ATP binding cassette subfamily C member 1 (ABCC1) in Chlorocebus sabaeus

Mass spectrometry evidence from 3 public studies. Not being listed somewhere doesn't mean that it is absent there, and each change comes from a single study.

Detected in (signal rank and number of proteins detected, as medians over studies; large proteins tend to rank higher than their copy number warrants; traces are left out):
- Vero E6 cells (Chlorocebus sabaeus with Severe acute respiratory syndrome coronavirus 2); rank 2200 of 5200 (2 studies, 2200 to 2300)
- Vero E6 cells; rank 2200 of 5100 (2 studies, 2200 to 2300)
- COS-7 cells; rank 3000 of 7900 (1 study)